## Arabidopsis thaliana UGP2 – UTP--glucose-1-phosphate uridylyltransferase 2

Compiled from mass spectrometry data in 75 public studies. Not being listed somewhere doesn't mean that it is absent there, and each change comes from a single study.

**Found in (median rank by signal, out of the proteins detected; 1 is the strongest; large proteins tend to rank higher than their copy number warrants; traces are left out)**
• leaf epidermis	#81 of 3700 (1 study)
• leaf epidermis (Arabidopsis thaliana with Fusarium graminearum)	#130 of 3600 (1 study)
• cultured cells	#220 of 3500 (3 studies, 100 to 590)
• cell suspension culture	#260 of 4800 (1 study)
• seedling (Arabidopsis thaliana with Actinacidiphila cocklensis)	#190 of 2400 (1 study)
• seedling (Arabidopsis thaliana with Actinacidiphila bryophytorum)	#200 of 2400 (1 study)
• seedling	#260 of 3800 (20 studies, middle half 140 to 420)
• shoot	#300 of 4100 (6 studies, 180 to 640)
• root	#350 of 4800 (7 studies, 95 to 1600)
• leaf	#240 of 2300 (16 studies, middle half 200 to 310)
• leaf trichomes	#210 of 940 (1 study)
• whole plant	#480 of 4600 (5 studies, 68 to 1400)
• rosette	#380 of 2500 (5 studies, 180 to 670)
• embryo	#450 of 1900 (1 study)
• seed	#510 of 1000 (1 study)
• dry seed	#890 of 2800 (1 study)
• mature pollen	#1100 of 3700 (1 study)

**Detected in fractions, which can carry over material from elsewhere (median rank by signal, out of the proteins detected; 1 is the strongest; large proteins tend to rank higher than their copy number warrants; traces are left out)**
• hypocotyl, cytosol	#23 of 2900 (1 study)
• cell suspension culture, soluble fraction	#200 of 6000 (1 study)
• cotyledon, soluble fraction	#120 of 1800 (1 study)
• leaf apoplast, apoplastic fluid (Arabidopsis thaliana with Albugo laibachii)	#150 of 2000 (1 study)
• leaf, apoplastic fluid	#120 of 1300 (1 study)
• pollen, mitochondria	#130 of 880 (1 study)
• leaf, Golgi apparatus	#130 of 730 (1 study)
• leaf apoplast, apoplastic fluid	#190 of 1400 (2 studies, 170 to 210)
• leaf apoplast, apoplastic fluid (Arabidopsis thaliana with Albugo candida)	#230 of 2000 (1 study)
• leaf, membranes	#310 of 2600 (1 study)
• seed, monosomes	#500 of 6300 (1 study)
• root, plasma membrane	#660 of 4800 (1 study)
• seed, polysomes	#830 of 5300 (1 study)
• inflorescence, nuclei-enriched extract	#690 of 3200 (1 study)

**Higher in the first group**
• cold acclimation vs non-acclimated — apoplastic cell wall-associated proteins extracted with CaCl2 from rosettes of Arabidopsis thaliana accession Col-0 — 1.8× (n=4)
• 150 mM NaCl for 2 days vs untreated, in Col-0 — seedlings of Arabidopsis thaliana Col-0 — 2.2× (n=3)
• nitrogen starvation vs control with nitrogen, in atg5 knockout — Arabidopsis thaliana plants — 1.6× (n=4)
• nitrogen starvation vs control with nitrogen, in atg7 knockout — Arabidopsis thaliana plants — 1.8× (n=4)
• nitrogen starvation vs control with nitrogen, in atg8 nine-gene mutant — Arabidopsis thaliana plants — 1.6× (n=4)

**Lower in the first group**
• pNHP2 line vs wild type — leaves of 28-day-old Arabidopsis thaliana plants — 1.5× (n=3)
• 72 h white light vs 0 h (etiolated) — whole seedlings of Arabidopsis thaliana Col-0 grown 3 days in the dark — 1.6× (n=3)
• 96 h white light vs 0 h (etiolated) — whole seedlings of Arabidopsis thaliana Col-0 grown 3 days in the dark — 1.7× (n=3)

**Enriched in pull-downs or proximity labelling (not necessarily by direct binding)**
• PNET1-TurboID pull-down vs wild type — streptavidin pull-downs of biotinylated proteins from 4-day-old Arabidopsis thaliana seedlings — 4× (n=2)

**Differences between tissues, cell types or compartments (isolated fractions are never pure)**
• purified trichomes vs trichome-depleted leaf — Arabidopsis thaliana — 4.7× lower (n=4)